At1g73350 – ankyrin repeat protein in Arabidopsis thaliana

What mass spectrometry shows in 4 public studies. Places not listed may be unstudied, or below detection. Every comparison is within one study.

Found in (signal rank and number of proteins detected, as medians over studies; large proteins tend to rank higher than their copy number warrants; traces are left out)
• whole plant	rank 4500 of 10000 (1 study)
• seedling	rank 4000 of 5800 (1 study)

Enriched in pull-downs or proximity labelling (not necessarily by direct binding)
• GBPL3-TurboID-3HA pull-down vs wild-type control pull-down [streptavidin pull-downs from biotin-treated 7-day-old Arabidopsis thaliana seedlings]: quantified only in GBPL3 bait (n=2)

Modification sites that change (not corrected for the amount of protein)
• S103 phosphorylation (AT1G73350): phosphate vs phosphate-starved [Arabidopsis thaliana suspension cell cultures]: 3.5x higher (n=4)
• S97 phosphorylation (AT1G73350): phosphate vs phosphate-starved [Arabidopsis thaliana suspension cell cultures]: 5.3x higher (n=4)
• S97 phosphorylation (AT1G73350): phosphate vs phosphite [Arabidopsis thaliana suspension cell cultures]: 6.4x higher (n=3)